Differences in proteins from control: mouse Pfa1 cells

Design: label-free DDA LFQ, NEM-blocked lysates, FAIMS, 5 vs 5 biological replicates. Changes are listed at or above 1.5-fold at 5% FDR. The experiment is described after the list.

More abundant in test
Osteopontin (Spp1) [P10923]: 4×, 5/5 agree; Frataxin, mitochondrial (Fxn) [O35943]: 2.8×, 5/5 agree; Translin (Tsn) [Q62348]: 2.5×, 5/5 agree; Heme oxygenase 1 (Hmox1) [P14901]: 2.1×, 5/5 agree.

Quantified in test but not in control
Peptidyl-prolyl cis-trans isomerase FKBP7 (Fkbp7) [O54998]: 4/5 replicates; Exosome complex component RRP46 (Exosc5) [Q9CRA8]: 4/5 replicates; Transcription factor Jun (Jun) [P05627]: 5/5 replicates; Transcription factor Sp3 (Sp3) [O70494]: 4/5 replicates.

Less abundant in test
Microtubule cross-linking factor 1 (Mtcl1) [Q3UHU5]: 74×, 2/2 agree; Tetratricopeptide repeat protein 21B (Ttc21b) [Q0HA38]: 5.7×, 3/3 agree; Collagen alpha-2(V) chain (Col5a2) [Q3U962]: 4.8×, 5/5 agree; Nuclear envelope pore membrane protein POM 121 (Pom121) [Q8K3Z9]: 4.3×, 3/3 agree; Collagen alpha-2(I) chain (Col1a2) [Q01149]: 2.5×, 5/5 agree.

The two groups: BSO for 14 h vs untreated, in Txnrd1 knockout cells. Pfa1 cells are immortalized mouse fibroblasts widely used to study ferroptosis. Cells lacking thioredoxin reductase 1 (Txnrd1), a selenoprotein that keeps thioredoxin reduced, were exposed for 14 hours to buthionine sulfoximine, which blocks glutathione synthesis. They were compared with untreated knockout cells. The ferroptosis inhibitor liproxstatin-1 was present in both conditions to prevent lipid-peroxidation-driven death.

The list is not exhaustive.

Heme oxygenase 1 and the AP-1 factor Jun were among the proteins that rose, consistent with an oxidative and electrophilic stress response. Two extracellular matrix collagens, alpha-2(V) and alpha-2(I), fell. Very large drops, such as the one for microtubule cross-linking factor 1, should be read with caution.